## TG 16:1_20:4_22:5

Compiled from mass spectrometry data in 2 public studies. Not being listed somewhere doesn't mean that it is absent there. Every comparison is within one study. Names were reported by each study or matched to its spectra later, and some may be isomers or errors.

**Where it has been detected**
- U2OS cells (Homo sapiens)	1 study
- blood plasma (Mus musculus)	1 study

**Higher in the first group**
- dimerizer (8 h) vs untreated — human U2OS osteosarcoma cells expressing Dmr-PERK — 2.3× (n=3)
- dimerizer (24 h) vs untreated — human U2OS osteosarcoma cells expressing Dmr-PERK — 4.2× (n=3)